Sus scrofa CNIH4 – Cornichon family AMPA receptor auxiliary protein 4

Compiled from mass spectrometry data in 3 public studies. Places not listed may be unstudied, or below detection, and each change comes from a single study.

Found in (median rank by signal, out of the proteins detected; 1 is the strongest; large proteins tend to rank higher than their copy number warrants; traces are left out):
  cecum: no. 480 of 3500 (1 study)
  distal colon: no. 670 of 3200 (1 study)
  stomach fundus: no. 1100 of 2400 (1 study)
  pancreatic ductal organoids: no. 2000 of 8300 (1 study)
  ileum: no. 1500 of 3300 (1 study)
  longissimus dorsi muscle: no. 2500 of 5100 (1 study)